**Mus musculus Npc2 (NPC intracellular cholesterol transporter 2) (entries 1 to 223 of 447)**

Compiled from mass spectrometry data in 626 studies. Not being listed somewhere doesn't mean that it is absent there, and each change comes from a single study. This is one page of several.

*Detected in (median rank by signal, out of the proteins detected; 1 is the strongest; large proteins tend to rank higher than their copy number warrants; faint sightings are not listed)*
* mast cells	no. 45 of 6600 (1 study)
* macrophages	no. 62 of 5500 (2 studies, 61 to 62)
* immortalized macrophages	no. 59 of 4900 (1 study)
* liver-recruited macrophages	no. 58 of 4600 (1 study)
* Hoxb8-derived macrophages	no. 62 of 5100 (2 studies, 52 to 71)
* seminal vesicle fluid	no. 25 of 530 (2 studies, 16 to 34)
* splenic red pulp macrophages	no. 100 of 6400 (1 study)
* 3T3-L1 adipocytes	no. 69 of 3000 (1 study)
* alveolar macrophages	no. 81 of 4000 (1 study)
* gonadal white adipocytes	no. 120 of 7600 (1 study)
* cultured microglia	no. 130 of 7000 (1 study)
* circle of Willis	no. 100 of 4000 (1 study)
* podocytes	no. 180 of 7400 (1 study)
* bone marrow-derived macrophages (Mus musculus with Mycobacterium avium)	no. 120 of 2100 (1 study)
* peritoneal macrophages	no. 280 of 6800 (1 study)
* calvarial osteoblasts	no. 240 of 4800 (1 study)
* peritoneal mast cells	no. 250 of 4700 (1 study)
* pancreatic cancer cells	no. 310 of 7100 (1 study)
* preosteoclasts	no. 280 of 5600 (1 study)
* bone marrow-derived dendritic cells	no. 210 of 2900 (2 studies, 180 to 240)
* C2C12 cells	no. 310 of 6100 (2 studies, 200 to 420)
* intestinal epithelial cells	no. 350 of 7300 (1 study)
* bronchoalveolar lavage fluid	no. 110 of 690 (4 studies, 100 to 240)
* MIN6 cells	no. 410 of 8300 (1 study)
* bone marrow inflammatory monocytes	no. 370 of 6700 (1 study)
* IMG microglial cells	no. 410 of 7700 (2 studies, 220 to 590)
* Hoxb8 progenitor cells	no. 320 of 4800 (1 study)
* sperm	no. 310 of 4200 (3 studies, 96 to 500)
* skin fibroblasts	no. 350 of 5400 (1 study)
* C2C12 myotubes	no. 290 of 3700 (4 studies, 40 to 1100)
* GT1-7 cells	no. 300 of 3700 (1 study)
* urine	no. 120 of 610 (5 studies, 84 to 330)
* pericytes	no. 350 of 5000 (1 study)
* bone marrow-derived macrophages	no. 320 of 3600 (13 studies, middle half 160 to 480)
* prostate	no. 310 of 3100 (2 studies, 250 to 370)
* Renca cells	no. 170 of 920 (1 study)
* pancreas	no. 500 of 7900 (1 study)
* osteoclasts	no. 330 of 3400 (1 study)
* saliva	no. 300 of 2700 (1 study)
* hematopoietic progenitor cells	no. 480 of 6600 (1 study)
* cerebrospinal fluid	no. 180 of 900 (8 studies, middle half 140 to 270)
* back skin dermis	no. 260 of 1900 (1 study)
* bone marrow monocytes	no. 390 of 4100 (1 study)
* γδT17 cells	no. 480 of 6100 (1 study)
* neural progenitor cells	no. 410 of 4000 (2 studies, 320 to 490)
* CD4+ T cells	no. 540 of 7100 (7 studies, 170 to 1900)
* reprogrammed hepatocytes	no. 420 of 3800 (1 study)
* AML cells	no. 510 of 5600 (1 study)
* epididymal white adipose tissue	no. 480 of 4800 (5 studies, 410 to 670)
* bone marrow-derived dendritic cells (Mus musculus with Murine coronavirus)	no. 350 of 2600 (1 study)
* microglia	no. 540 of 6000 (9 studies, middle half 470 to 1300)
* RIL-175 cells	no. 310 of 1900 (1 study)
* pancreatic islets	no. 540 of 5900 (5 studies, 51 to 1300)
* Hoxb8-derived neutrophils	no. 450 of 3900 (1 study)
* renal proximal tubule cells	no. 320 of 2000 (1 study)
* RAW264.7 cells (Mus musculus with Streptococcus suis)	no. 390 of 2800 (1 study)
* cecal contents (microbial community with Mus musculus)	no. 320 of 1800 (1 study)
* pluripotent stem cells	no. 620 of 7000 (1 study)
* BV-2 cells	no. 490 of 4300 (4 studies, 270 to 1200)
* ear dermis	no. 330 of 2000 (1 study)
* J774A.1 cells	no. 600 of 5900 (1 study)
* visceral adipose tissue	no. 620 of 6300 (2 studies, 220 to 1000)
* embryonic fibroblasts	no. 610 of 5900 (24 studies, middle half 320 to 1400)
* immortalized bone marrow-derived macrophages	no. 530 of 4400 (5 studies, 440 to 2000)
* peritoneal exudate cells	no. 560 of 4700 (1 study)
* primary myoblasts	no. 590 of 5000 (2 studies, 410 to 760)
* feces	no. 200 of 560 (2 studies, 55 to 340)
* C2C12 myoblasts	no. 350 of 1700 (1 study)
* seminal vesicle	no. 200 of 560 (1 study)
* femur	no. 530 of 3700 (2 studies, 220 to 850)
* subcutaneous white adipose tissue	no. 730 of 6900 (2 studies, 500 to 950)
* small cell lung cancer cells	no. 670 of 5700 (1 study)
* lineage-negative bone marrow cells	no. 570 of 4000 (1 study)
* intestinal organoids	no. 620 of 4600 (3 studies, 540 to 2000)
* skin	no. 680 of 5500 (2 studies, 470 to 900)
* Th2 cells	no. 800 of 7200 (2 studies, 410 to 1200)
* spermatocytes	no. 790 of 7000 (1 study)
* MutuDC cells	no. 780 of 6400 (1 study)
* lymph node fibroblastic reticular cells	no. 520 of 2800 (1 study)
* small intestine	no. 830 of 6900 (1 study)
* stomach	no. 920 of 8000 (2 studies, 580 to 1300)
* hepatoma cells	no. 960 of 8600 (1 study)
* lung	no. 740 of 5000 (19 studies, middle half 420 to 1000)
* cytotoxic T cells	no. 850 of 6600 (5 studies, 740 to 1600)
* pancreatic cancer organoids	no. 750 of 5100 (1 study)
* brown adipose tissue	no. 710 of 4500 (10 studies, middle half 510 to 1900)
* gonadal white adipose tissue	no. 350 of 1000 (1 study)
* cancer-associated fibroblasts	no. 800 of 5500 (1 study)
* NIH-3T3 cells	no. 740 of 4600 (6 studies, 58 to 1400)
* blood basophils	no. 670 of 3700 (1 study)
* RAW264.7 cells	no. 690 of 3800 (6 studies, 34 to 1000)
* bone marrow	no. 850 of 5700 (2 studies, 480 to 1200)
* EpH4 cells	no. 480 of 1800 (1 study)
* cortical thymic epithelial cells	no. 630 of 2900 (1 study)
* feces (microbial community with Mus musculus)	no. 210 of 310 (1 study)
* tear fluid	no. 430 of 1300 (2 studies, 380 to 480)
* thymus	no. 1100 of 7800 (3 studies, 830 to 2000)
* cortical GFP-negative cells	no. 820 of 4700 (1 study)
* E0771 cells	no. 940 of 6000 (1 study)
* cardiac outflow tract	no. 960 of 6200 (1 study)
* alveolar type 2 cells	no. 750 of 3700 (1 study)
* neural stem cells	no. 780 of 4000 (3 studies, 600 to 2400)
* pulmonary artery smooth muscle cells	no. 590 of 2200 (1 study)
* T-cell blasts	no. 820 of 4100 (1 study)
* colon epithelium (Mus musculus with Citrobacter rodentium)	no. 1000 of 6300 (1 study)
* cortical cultures	no. 840 of 4200 (1 study)
* pelvis	no. 1000 of 6100 (1 study)
* type II pneumocytes	no. 530 of 1600 (1 study)
* cortical cultures (Mus musculus with Human alphaherpesvirus 1)	no. 850 of 4100 (1 study)
* activated splenocytes	no. 940 of 5000 (1 study)
* spleen	no. 1000 of 5700 (12 studies, middle half 680 to 1900)
* jejunum	no. 920 of 4500 (4 studies, 720 to 1400)
* kidney	no. 950 of 4800 (24 studies, middle half 750 to 1600)
* pancreatic beta cells	no. 720 of 2700 (2 studies, 200 to 1200)
* embryo	no. 1000 of 5700 (1 study)
* spinal cord stem cell cultures	no. 960 of 4900 (1 study)
* spleen T cells	no. 800 of 3300 (1 study)
* intestine	no. 1100 of 6000 (4 studies, 61 to 3100)
* brain interstitial fluid	no. 310 of 510 (1 study)
* sublingual gland	no. 880 of 3900 (1 study)
* forearm bone	no. 1100 of 6400 (1 study)
* colon epithelial cells	no. 980 of 4700 (5 studies, 76 to 2100)
* AML12 cells	no. 930 of 4100 (3 studies, 710 to 1500)
* astrocytes	no. 1200 of 6800 (2 studies, 620 to 1800)
* tenocytes	no. 1200 of 6200 (1 study)
* retinal progenitor cells	no. 1000 of 4700 (1 study)
* MPC3 cells	no. 760 of 2500 (1 study)
* mIMCD3 cells	no. 1100 of 5400 (1 study)
* Hoxb8-FL cells	no. 780 of 2600 (1 study)
* CGR8 cells	no. 1200 of 6000 (1 study)
* synovial fluid cells	no. 880 of 3100 (1 study)
* T cells	no. 1100 of 5100 (4 studies, 820 to 2000)
* Y1 cells	no. 920 of 3400 (1 study)
* monocytic MDSCs	no. 680 of 1900 (1 study)
* blastocyst	no. 880 of 3100 (4 studies, 320 to 2700)
* leukemia stem cells	no. 1200 of 6100 (2 studies, 1100 to 1400)
* blood plasma	no. 710 of 1900 (2 studies, 530 to 890)
* fibroblasts	no. 1300 of 6400 (2 studies, 950 to 1600)
* Neuro-2a cells	no. 1400 of 6900 (3 studies, 1100 to 2900)
* lymph node T cells	no. 1400 of 7000 (1 study)
* pancreatic ductal adenocarcinoma xenograft (Homo sapiens with Mus musculus)	no. 870 of 2800 (1 study)
* suprachiasmatic nucleus	no. 640 of 1500 (1 study)
* cortico-hippocampal neurons	no. 1000 of 3800 (1 study)
* liver sinusoidal endothelial cells	no. 1300 of 6500 (1 study)
* subcutaneous adipose tissue	no. 1300 of 6200 (2 studies, 980 to 1600)
* hepatocytes	no. 1200 of 5300 (4 studies, 280 to 2900)
* blood myeloid cells	no. 1300 of 6000 (1 study)
* preCFU-E bone marrow progenitors	no. 1100 of 4400 (1 study)
* KP-1 cells	no. 1000 of 3600 (1 study)
* naive CD8+ T cells	no. 1200 of 4700 (2 studies, 590 to 1800)
* bEnd.3 cells	no. 1300 of 5300 (2 studies, 870 to 1600)
* sciatic nerve	no. 1300 of 5500 (6 studies, 430 to 1900)
* naive CD4+ T cells	no. 830 of 2300 (2 studies, 720 to 940)
* mammary tumor cells	no. 930 of 2800 (2 studies, 660 to 1200)
* spermatogonia	no. 1400 of 5900 (2 studies, 540 to 2200)
* cortex	no. 1500 of 6700 (1 study)
* Ba/F3 cells	no. 1200 of 4300 (2 studies, 1100 to 1200)
* spinal cord neural stem cells	no. 1300 of 5400 (1 study)
* kidney tubules	no. 1400 of 6100 (2 studies, 1300 to 1500)
* CD8+ T cells	no. 1500 of 6500 (13 studies, middle half 540 to 2400)
* NCU10K cells	no. 1100 of 3600 (1 study)
* calvaria	no. 1200 of 4600 (1 study)
* cecum	no. 1200 of 4200 (1 study)
* morula	no. 1100 of 3300 (1 study)
* primary neurons	no. 1300 of 5000 (2 studies, 82 to 2600)
* dorsal root ganglion	no. 1600 of 7900 (3 studies, 1400 to 2400)
* ovary	no. 1600 of 6900 (2 studies, 890 to 2300)
* inhibitory forebrain neurons	no. 1200 of 3800 (1 study)
* liver	no. 1300 of 5000 (72 studies, middle half 1100 to 2000)
* N9 microglia	no. 1500 of 6300 (1 study)
* natural killer cells	no. 1300 of 4600 (2 studies, 220 to 2400)
* cortical neurons	no. 1400 of 5100 (8 studies, middle half 700 to 2000)
* round spermatids	no. 1600 of 7000 (1 study)
* small intestine epithelium	no. 1300 of 4200 (2 studies, 460 to 2100)
* lung fibroblasts	no. 1700 of 7100 (1 study)
* spinal cord	no. 1200 of 3500 (3 studies, 910 to 2600)
* preMegE bone marrow progenitors	no. 1300 of 4200 (1 study)
* LSK hematopoietic stem and progenitor cells	no. 800 of 1500 (1 study)
* cochlea	no. 750 of 1300 (1 study)
* pancreatic epithelial cells	no. 1600 of 5400 (1 study)
* paw skin	no. 1800 of 6900 (2 studies, 1700 to 1900)
* B16 cells	no. 1600 of 5600 (1 study)
* embryonic stem cells	no. 1500 of 4900 (20 studies, middle half 980 to 2100)
* Hepa 1-6 cells	no. 1700 of 6100 (2 studies, 350 to 3000)
* Th17 cells	no. 1500 of 4600 (2 studies, 820 to 2100)
* MEF cells	no. 1600 of 5100 (1 study)
* submandibular gland	no. 1400 of 3900 (1 study)
* granulosa cells	no. 1300 of 3200 (1 study)
* blood progenitor cells	no. 2000 of 8300 (1 study)
* lens	no. 1300 of 3100 (2 studies, 960 to 1500)
* LM3 cells	no. 1700 of 5800 (1 study)
* KPK cells	no. 1400 of 3700 (1 study)
* cultured hippocampal neurons	no. 1500 of 4400 (1 study)
* lung neutrophils	no. 1400 of 4000 (2 studies, 610 to 2300)
* embryonic cerebral cortex	no. 1800 of 6200 (2 studies, 1100 to 2500)
* neuroblastoma tumor	no. 2100 of 8200 (2 studies, 2000 to 2200)
* colon	no. 1300 of 3300 (10 studies, middle half 880 to 1500)
* glomerulus	no. 1500 of 4200 (3 studies, 1400 to 1700)
* iKras PDAC cells	no. 1700 of 5100 (1 study)
* brainstem	no. 1700 of 5000 (2 studies, 1000 to 2400)
* BMA3.1A7 cells	no. 1800 of 5500 (1 study)
* liver endothelial cells	no. 1600 of 4100 (1 study)
* cortical astrocytes	no. 1600 of 3900 (2 studies, 750 to 2400)
* bone marrow pro/pre-B cells	no. 1600 of 4200 (1 study)
* testis	no. 1900 of 5500 (8 studies, middle half 1700 to 2300)
* 8-cell embryo	no. 1200 of 2400 (1 study)
* mini-oocytes	no. 2000 of 6000 (1 study)
* Pfa1 embryonic fibroblasts	no. 1400 of 2800 (1 study)
* adipose tissue	no. 2100 of 6500 (1 study)
* marginal zone B cells	no. 1800 of 4900 (1 study)
* head	no. 2000 of 5800 (1 study)
* back skin	no. 1600 of 3600 (1 study)
* splenic marginal zone B cells	no. 1900 of 4900 (1 study)
* lung tumor	no. 1900 of 5000 (2 studies, 1100 to 2600)
* cerebellum	no. 2200 of 6300 (4 studies, 1200 to 2300)
* aorta	no. 1900 of 4600 (2 studies, 1700 to 2000)
* spinal cord macrophages	no. 2600 of 8400 (1 study)
* right atrium	no. 2100 of 5500 (1 study)
* left ventricle	no. 2000 of 4900 (3 studies, 1600 to 2400)
* skeletal muscle	no. 1900 of 4200 (6 studies, 710 to 3800)
* gastric epithelial cells	no. 1900 of 4400 (1 study)
* fetal liver HSPCs	no. 1800 of 3800 (1 study)
* CT26 cells	no. 1400 of 2100 (1 study)